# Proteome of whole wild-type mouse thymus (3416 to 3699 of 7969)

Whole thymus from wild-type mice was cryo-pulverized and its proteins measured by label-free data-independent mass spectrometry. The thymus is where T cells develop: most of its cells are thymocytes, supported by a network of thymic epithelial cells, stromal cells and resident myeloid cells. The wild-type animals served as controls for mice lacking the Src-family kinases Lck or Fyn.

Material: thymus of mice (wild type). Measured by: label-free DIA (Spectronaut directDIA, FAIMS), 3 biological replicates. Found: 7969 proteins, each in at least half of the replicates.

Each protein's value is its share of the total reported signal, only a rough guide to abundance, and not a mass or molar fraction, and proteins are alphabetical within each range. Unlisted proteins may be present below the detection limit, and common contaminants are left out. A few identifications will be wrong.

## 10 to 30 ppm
  Abcd1
  Abitram
  Acadsb
  Acap2
  Adh1
  Agap2
  Agps
  Akap17a
  Amdhd2
  Anapc7
  Ankrd13a
  Anks1a
  Araf
  Arap1
  Arid1b
  Ascc1
  Ate1
  Atxn2
  Aup1
  Avl9
  Bag3
  Bicd2
  Bod1l
  Brcc3
  Brd7
  Brd8
  Cand2
  Casp8ap2
  Ccdc6
  Cd34
  Cdh1
  Chaf1b
  Chd1
  Ciao2a
  Cip2a
  Clptm1l
  Clpx
  Cnot6l
  Cnpy4
  Cnst
  Commd5
  Commd8
  Crat
  Crot
  Cstf2t
  Cth
  Cwc27
  Dag1
  Dda1
  Dera
  Derl1
  Dhdh
  Dhx37
  Dlgap5
  Dna2
  Dnajc10
  Dok1
  Dyrk1a
  E2f4
  Ear1
  Eef2k
  Ehd3
  Ehhadh
  Emc4
  Emc7
  Ep300
  Epn1
  Ercc2
  Ercc3
  Ercc6l
  Exoc2
  Exoc7
  Exog
  Fam210a
  Fam3c
  Fam98c
  Fbxl12
  Fbxo6
  Fmo5
  Frmd8
  Fxn
  Fyn
  Gabarapl2
  Gcat
  Ggt5
  Gigyf2
  Gimap7
  Git1
  Glmn
  Gmip
  Gmpr2
  Gnb4
  Gnl1
  Golga5
  Gpatch11
  Grk6
  Gsk3a
  Gtf3c3
  H1f10
  Helb
  Hirip3
  Hmbs
  Hmg20a
  Hmgcl
  Hrg
  Htra2
  Ifi203
  Igf2bp3
  Ints2
  Ipo11
  Itm2b
  Kdm3b
  Keap1
  Lama4
  Lamtor3
  Lars2
  Leo1
  Lipe
  Lpcat1
  Lrrc8c
  LRWD1
  Lsm14b
  Ly9
  Lyn
  Mapk9
  Mavs
  Mccc2
  Mdn1
  Med1
  Med17
  Med23
  Mgst1
  Mob3a
  Morc2a
  Mphosph6
  Mrc1
  Mreg
  Mrpl13
  Mrpl3
  Mrpl43
  Mrpl44
  Mrpl9
  Mrps15
  Mrps26
  Mtmr2
  Naa35
  Naprt
  Nat2
  Ndrg2
  Nfia
  Nmt2
  Nob1
  Noc2l
  Noc3l
  Nol10
  Nol9
  Nqo2
  Nr3c1
  Nsmce3
  Nufip2
  Numb
  Oas1a
  Ociad2
  Opa3
  Osbpl10
  Otud4
  Otulinl
  Pck2
  Pdlim7
  Pdxp
  Phip
  Pi4ka
  Pik3c3
  Pik3r4
  Plcb2
  Plvap
  Pnpt1
  Polr1e
  Polr2f
  Pom121
  Ppif
  Ppil4
  Ppox
  Ppp2r2d
  Ppp4r1
  Prpf18
  Prune1
  Ptk7
  Ptpn18
  Ptprf
  Q3TQI7, Splicing factor C9orf78 homolog
  Q9D937, Uncharacterized protein C11orf98 homolog
  Rab8b
  Rab9a
  Ranbp9
  Rasa3
  Rbl1
  Rbm28
  Rbm6
  Rcor1
  Rmdn1
  Rmdn3
  Rnf2
  Rngtt
  Rp2
  Rrp8
  Sap30
  Scamp3
  Sdad1
  Sec24d
  Senp3
  Septin8
  Sf3b5
  Sgpp1
  Shoc2
  Slc25a24
  Slc27a1
  Slc29a1
  Slc2a1
  Sncg
  Snx4
  Spryd4
  Sqstm1
  Srbd1
  Srgap2
  Srpk2
  Ssna1
  Ssu72
  Stam
  Stx12
  Stx5
  Stx8
  Stxbp1
  Suds3
  Svil
  Taco1
  Tars2
  Tbc1d10b
  Tbcel
  Tbk1
  Tbrg4
  Tcf12
  Tdp1
  Tecpr1
  Terf2ip
  Timeless
  Timm10
  Timm21
  Timm23
  Tkfc
  Tmx2
  Tnxb
  Tom1l2
  Top3b
  Tp53rkb
  Tprg1l
  Tpx2
  Traf3ip3
  Trappc12
  Trmt10c
  Trmt6
  Tssc4
  Ttc4
  Tubgcp3
  Ube2o
  Ube4a
  Ubxn4
  Uckl1
  Unc13d
  Usp48
  Utp14b
  Utp25
  Vcan
  Vps26c
  Vps33a
  Vps33b
  Wdr48
  Wdr81
  Zc3hc1
  Zfpl1
  Zmym2
  Znf143
  Znf148
  Znf771